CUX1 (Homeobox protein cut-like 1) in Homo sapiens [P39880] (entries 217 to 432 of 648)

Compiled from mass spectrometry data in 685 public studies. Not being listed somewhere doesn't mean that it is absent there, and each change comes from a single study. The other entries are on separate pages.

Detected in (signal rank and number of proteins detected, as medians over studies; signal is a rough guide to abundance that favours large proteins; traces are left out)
Mono-Mac-6 cells  no. 2800 of 6000 (1 study)
Caco-2 cells (Homo sapiens with Severe acute respiratory syndrome coronavirus 2)  no. 2600 of 5200 (3 studies, 2200 to 4800)
A375 cells  no. 2800 of 6200 (10 studies, middle half 1900 to 3500)
HMC3 cells  no. 3200 of 8100 (2 studies, 2300 to 4200)
HEK293 Flp-In cells  no. 3300 of 8400 (1 study)
liver metastasis  no. 3100 of 7000 (1 study)
liver spheroids  no. 2800 of 5900 (1 study)
iPSC-derived macrophages  no. 3100 of 7200 (2 studies, 2900 to 3300)
cortical organoids  no. 2500 of 4800 (1 study)
HPAF-II cells  no. 2600 of 4900 (1 study)
KMS-34 cells  no. 2500 of 4700 (1 study)
CD4+ T cells  no. 3200 of 7700 (1 study)
MCF10A cells  no. 3100 of 7300 (4 studies, 2400 to 3800)
MM6 cells  no. 2800 of 5900 (1 study)
hTERT RPE-1 cells  no. 2900 of 6100 (2 studies, 2000 to 3700)
HEK293T cells  no. 2900 of 6300 (26 studies, middle half 2400 to 3600)
BJ-5ta cells  no. 3000 of 6400 (1 study)
KG-1a cells  no. 2900 of 6000 (1 study)
22Rv1 cells  no. 2700 of 5200 (7 studies, 1600 to 3900)
Jurkat cells  no. 3100 of 7000 (10 studies, middle half 2700 to 3500)
ovarian carcinoma  no. 2500 of 4400 (1 study)
KM12L4a cells  no. 2800 of 5600 (1 study)
colon  no. 2500 of 4500 (2 studies, 2100 to 2900)
breast  no. 2800 of 5900 (1 study)
mesenchymal stem cells  no. 3200 of 7200 (2 studies, 2200 to 4100)
kidney cortex  no. 2900 of 6200 (1 study)
midbrain organoids  no. 3000 of 6300 (1 study)
LS1034 cells  no. 3300 of 7900 (1 study)
iPSC-derived neurons  no. 3200 of 7400 (2 studies, 1000 to 5400)
trophectoderm stem cells  no. 2100 of 3000 (1 study)
lung tumor  no. 3100 of 6600 (3 studies, 2100 to 3800)
leukemic stem/progenitor cells  no. 3300 of 7800 (1 study)
MV4-11 cells  no. 3200 of 7000 (4 studies, 470 to 3900)
HEK293T cells (Homo sapiens with Severe acute respiratory syndrome coronavirus 2)  no. 2700 of 5200 (1 study)
prostate cancer cells  no. 3700 of 9600 (1 study)
A549 cells (Homo sapiens with Severe acute respiratory syndrome coronavirus 2)  no. 2600 of 4500 (3 studies, 810 to 2900)
WaGa cells (Homo sapiens with Merkel cell polyomavirus)  no. 2500 of 4200 (1 study)
HD-MB03 cells  no. 2500 of 4300 (2 studies, 1600 to 3400)
astrocytes (Homo sapiens with Human immunodeficiency virus 1 with Severe acute respiratory syndrome coronavirus 2)  no. 2900 of 5600 (1 study)
right atrium  no. 2800 of 5200 (1 study)
lymphoma cell lines  no. 3700 of 9100 (1 study)
K562 cells  no. 3200 of 7000 (15 studies, middle half 2100 to 3600)
colon goblet cells  no. 3200 of 6800 (1 study)
embryonic stem cells  no. 3500 of 8100 (4 studies, 2600 to 4600)
MOLM-13 cells  no. 3400 of 7600 (2 studies, 3100 to 3700)
brain organoids (Homo sapiens with Oropouche virus)  no. 2800 of 5200 (1 study)
cholangiocytes  no. 3400 of 7500 (1 study)
exocrine pancreas  no. 3000 of 5800 (2 studies, 1800 to 4200)
NCI-H660 cells  no. 3900 of 9500 (1 study)
PNT1A cells  no. 2900 of 5300 (1 study)
dermal fibroblasts  no. 2900 of 5400 (4 studies, 2600 to 4100)
prefrontal cortex  no. 3700 of 8500 (1 study)
mobilized peripheral blood CD34+ cells  no. 3600 of 8300 (1 study)
U2OS cells  no. 3200 of 6600 (11 studies, middle half 2300 to 3600)
HT-29 cells  no. 3600 of 8300 (4 studies, 720 to 5200)
bile duct  no. 2700 of 4600 (1 study)
medulloblastoma  no. 3500 of 7700 (2 studies, 3100 to 3900)
SK-N-SH cells (Homo sapiens with Severe acute respiratory syndrome coronavirus 2)  no. 2700 of 4600 (1 study)
RCC4 cells  no. 3200 of 6300 (1 study)
SKM-1 cells  no. 3100 of 6000 (1 study)
kidney organoids  no. 2600 of 4200 (1 study)
H441 cells  no. 3500 of 7600 (3 studies, 1100 to 3900)
SW48 cells  no. 2400 of 3400 (1 study)
dermal microvascular endothelial cells  no. 3300 of 6700 (2 studies, 2200 to 4500)
vertebra  no. 3100 of 5700 (1 study)
neuroblastoma cells  no. 2500 of 3800 (1 study)
neural progenitor cells  no. 3500 of 7300 (3 studies, 3100 to 4300)
AMO-1 cells  no. 3000 of 5300 (1 study)
Ewing sarcoma xenograft tumors (Homo sapiens with Mus musculus)  no. 3100 of 5600 (1 study)
melanoma cells  no. 3500 of 7400 (1 study)
U937 cells  no. 3200 of 6100 (4 studies, 2700 to 4100)
astrocytes (Homo sapiens with Severe acute respiratory syndrome coronavirus 2)  no. 3100 of 5600 (1 study)
KM12C cells  no. 3400 of 6800 (1 study)
HT-1080 cells  no. 3800 of 8500 (2 studies, 2700 to 4800)
HK-2 cells (Homo sapiens with Severe acute respiratory syndrome coronavirus 2)  no. 2700 of 4300 (1 study)
bladder cancer cell lines  no. 2900 of 4900 (1 study)
esophagus  no. 3200 of 5900 (2 studies, 3100 to 3300)
skin-derived mast cells  no. 2600 of 4100 (1 study)
AML cells  no. 3200 of 5800 (4 studies, 3000 to 4300)
SK-OV-3 cells  no. 2600 of 3900 (1 study)
HPNE cells  no. 2900 of 4900 (1 study)
blood platelets  no. 2700 of 4100 (1 study)
A431 cells  no. 3700 of 8000 (2 studies, 3500 to 3900)
HSMM-C3 cells  no. 2700 of 4100 (1 study)
astrocytes  no. 3100 of 5600 (1 study)
KM12SM cells  no. 3400 of 6700 (1 study)
gingival fibroblasts (Homo sapiens with Human alphaherpesvirus 1)  no. 3000 of 5200 (1 study)
SD-1 cells  no. 3200 of 5700 (1 study)
OV231 cells  no. 3600 of 7200 (1 study)
H460 cells  no. 2900 of 4800 (2 studies, 1900 to 3900)
intestinal epithelial cell monolayers  no. 3100 of 5500 (1 study)
KM12 cells  no. 3100 of 5500 (2 studies, 2800 to 3500)
RPE1 cells  no. 3000 of 5100 (2 studies, 2200 to 3800)
acute myeloid leukemia cells  no. 2800 of 4300 (1 study)
iPSC-derived astrocytes  no. 3500 of 6800 (3 studies, 2300 to 4400)
kidney tubules  no. 3000 of 5000 (1 study)
Capan-2 cells  no. 3000 of 4900 (1 study)
HBEC3-KT cells  no. 2900 of 4600 (1 study)
OCI-AML2 cells  no. 3300 of 6100 (1 study)
cerebral organoids  no. 3500 of 6800 (5 studies, 3200 to 4600)
breast tumor  no. 3000 of 4700 (4 studies, 2200 to 4000)
colon organoids  no. 3700 of 7500 (1 study)
LNCaP cells  no. 3400 of 6300 (5 studies, 2500 to 4000)
kidney  no. 2700 of 3900 (3 studies, 840 to 4000)
induced pluripotent stem cells  no. 3800 of 7800 (9 studies, middle half 3000 to 4800)
DU145 cells  no. 3400 of 6200 (2 studies, 2900 to 3900)
Huh7 cells (Homo sapiens with MERS coronavirus)  no. 3600 of 6900 (1 study)
colorectal cancer organoids  no. 3400 of 6300 (2 studies, 3100 to 3800)
HFF-1 cells  no. 3700 of 7200 (2 studies, 3600 to 3700)
colon mucosa  no. 3000 of 4600 (2 studies, 2900 to 3000)
Merkel cell carcinoma xenograft tumor (Homo sapiens with Mus musculus)  no. 4500 of 11000 (1 study)
enteroids  no. 3500 of 6300 (1 study)
SK-MEL-2 cells  no. 4000 of 8000 (1 study)
choroid plexus organoids  no. 3500 of 6300 (1 study)
AC16 cells (Homo sapiens with Severe acute respiratory syndrome coronavirus 2)  no. 2900 of 4400 (1 study)
bone marrow mesenchymal stromal cells  no. 3400 of 5800 (1 study)
OPM-2 cells  no. 4000 of 8100 (1 study)
A375R cells  no. 3300 of 5600 (1 study)
retinal pigment epithelium  no. 3800 of 7100 (1 study)
ovarian tumor  no. 3800 of 7300 (3 studies, 3800 to 5100)
A673 cells  no. 3400 of 5900 (2 studies, 3300 to 3600)
differentiated neural progenitor cells  no. 3500 of 5900 (1 study)
A549 cells (Homo sapiens with Influenza B virus)  no. 3300 of 5300 (1 study)
MDA-MB-468 cells  no. 4200 of 8800 (2 studies, 2700 to 5800)
double-positive cells  no. 3400 of 5800 (1 study)
iPSC-derived cardiac cells  no. 3700 of 6800 (1 study)
SCaBER cells  no. 3300 of 5400 (1 study)
umbilical vein endothelial cells  no. 3400 of 5600 (2 studies, 2900 to 3900)
MNT-1 cells  no. 3400 of 5800 (2 studies, 2300 to 4500)
KGN cells  no. 3100 of 4600 (2 studies, 2800 to 3300)
pericytes (Homo sapiens with Human immunodeficiency virus 1 with Severe acute respiratory syndrome coronavirus 2)  no. 3700 of 6500 (1 study)
NCI-H1975 cells  no. 4000 of 7900 (1 study)
H1299 cells  no. 3900 of 7500 (2 studies, 3500 to 4400)
synovial fibroblasts  no. 3500 of 6000 (1 study)
EA.hy926 cells  no. 4100 of 7900 (2 studies, 3600 to 4600)
MFM223 and MDA-MB-231 cells  no. 3800 of 6900 (1 study)
transplanted colon organoids  no. 3100 of 4700 (1 study)
induced neurons  no. 4100 of 7800 (2 studies, 4000 to 4200)
pericytes (Homo sapiens with Severe acute respiratory syndrome coronavirus 2)  no. 3700 of 6500 (1 study)
dermal lymphatic endothelial cells  no. 3100 of 4600 (1 study)
Huh7 xenograft tumor (Homo sapiens with Mus musculus)  no. 3100 of 4400 (1 study)
pancreatic islets  no. 3500 of 5800 (2 studies, 3000 to 4100)
low-grade serous ovarian carcinoma cell lines  no. 3400 of 5500 (1 study)
liver sinusoidal endothelial cells  no. 3800 of 6800 (1 study)
colorectal tumor  no. 4200 of 8000 (2 studies, 3800 to 4500)
HepG2 cells  no. 4100 of 7800 (10 studies, middle half 3600 to 4900)
organotypic epidermis  no. 3800 of 6700 (1 study)
Huh7 cells (Homo sapiens with SARS coronavirus)  no. 3700 of 6500 (1 study)
HUVEC-CS cells  no. 3600 of 5900 (1 study)
HUVEC  no. 4400 of 8900 (2 studies, 3400 to 5400)
colorectal adenoma  no. 3400 of 5200 (2 studies, 3200 to 3600)
PSN1 cells  no. 4400 of 8900 (1 study)
PANC-1 cells  no. 4000 of 7200 (4 studies, 2600 to 4900)
iPSC-derived neuronal cells  no. 4100 of 7600 (1 study)
SW1463 cells  no. 4400 of 8600 (1 study)
SNU-C5 cells (Homo sapiens with Escherichia coli)  no. 4500 of 9100 (1 study)
QBI-293 cells  no. 4000 of 7000 (1 study)
BE(2)-C cells  no. 4100 of 7400 (1 study)
SNU-C5 cells  no. 4300 of 8000 (1 study)
Caco-2 cells  no. 4000 of 6800 (3 studies, 2100 to 4900)
IGROV1 cells  no. 3400 of 5200 (1 study)
tumor pericytes  no. 3600 of 5600 (1 study)
PEO1 cells  no. 3800 of 6300 (1 study)
cervical squamous cell carcinoma cells  no. 3900 of 6300 (1 study)
neurons  no. 3700 of 5800 (1 study)
aortic smooth muscle cells  no. 3500 of 5300 (1 study)
LX-2 cells  no. 4200 of 7300 (2 studies, 3600 to 4700)
Calu-3 cells (Homo sapiens with Severe acute respiratory syndrome coronavirus 2)  no. 4200 of 7400 (3 studies, 2000 to 4900)
IMR-90 cells  no. 4200 of 7500 (1 study)
pancreatic cancer cells  no. 4100 of 7000 (2 studies, 3300 to 5000)
THP-1 macrophages  no. 3700 of 5600 (3 studies, 2500 to 3800)
HMy2.C1R cells  no. 4300 of 7700 (1 study)
NCI-H2030 cells  no. 3900 of 6200 (1 study)
LGG275 astrocytoma cells  no. 3600 of 5300 (1 study)
glioblastoma cells  no. 4200 of 7200 (3 studies, 2200 to 5400)
BLM cells  no. 4400 of 7700 (1 study)
LP-1 cells  no. 4500 of 8100 (1 study)
intestinal organoid monolayers (Homo sapiens with microbial community)  no. 4000 of 6300 (1 study)
OECM-1 cells  no. 4100 of 6700 (1 study)
iPSC-derived neural cells  no. 4600 of 8300 (1 study)
iPSC-derived cardiomyocytes  no. 4000 of 6200 (5 studies, 1700 to 4800)
left ventricle  no. 4100 of 6700 (2 studies, 3700 to 4600)
jejunal enterocytes  no. 4000 of 6200 (1 study)
Calu-3 cells  no. 4400 of 7400 (2 studies, 4100 to 4700)
SIG-M5 cells  no. 3900 of 5800 (1 study)
Huh7 cells  no. 4400 of 7400 (9 studies, middle half 3500 to 4800)
AC16 cells  no. 4200 of 6500 (2 studies, 3900 to 4400)
cancer-associated fibroblasts  no. 4100 of 6400 (1 study)
hESC-derived organoids  no. 4400 of 7200 (1 study)
mesangial cells  no. 4300 of 6800 (1 study)
cardiac organoids  no. 4200 of 6600 (1 study)
lung  no. 4000 of 5800 (3 studies, 2400 to 6100)
microglia  no. 4400 of 7200 (1 study)
brain  no. 4200 of 6300 (1 study)
pericytes  no. 4200 of 6500 (1 study)
U1 cells (Homo sapiens with Human immunodeficiency virus 1)  no. 4300 of 6400 (1 study)
skin organoid epidermis  no. 4500 of 7100 (1 study)
Hep3B2.1-7 cells  no. 4300 of 6600 (1 study)
SK-MEL-147 cells  no. 4800 of 8000 (1 study)
SNU-423 cells  no. 4400 of 6600 (1 study)
293T cells  no. 4700 of 7600 (1 study)
jejunal mucosa  no. 4300 of 6400 (1 study)
293T cells (Homo sapiens with Severe acute respiratory syndrome coronavirus 2)  no. 4700 of 7600 (1 study)
A2780 cells  no. 4700 of 7600 (2 studies, 4400 to 5100)
LS180 cells  no. 5600 of 11000 (1 study)
TEX cells  no. 4600 of 6800 (1 study)
jejunal enteroids  no. 4500 of 6700 (1 study)
MEG-01 cells  no. 4800 of 7300 (2 studies, 4600 to 5000)
neural stem cells  no. 5300 of 8400 (2 studies, 3700 to 6800)
Huh7 cells (Homo sapiens with Severe acute respiratory syndrome coronavirus 2)  no. 5100 of 7600 (1 study)
aortic endothelial cells  no. 5500 of 8600 (1 study)
liver endothelial cells  no. 5600 of 8400 (1 study)
cardiac endothelial cells  no. 5700 of 8400 (1 study)
lung endothelial cells  no. 5800 of 8500 (1 study)
endothelial colony forming cells  no. 5700 of 8300 (1 study)
kidney endothelial cells  no. 5900 of 8500 (1 study)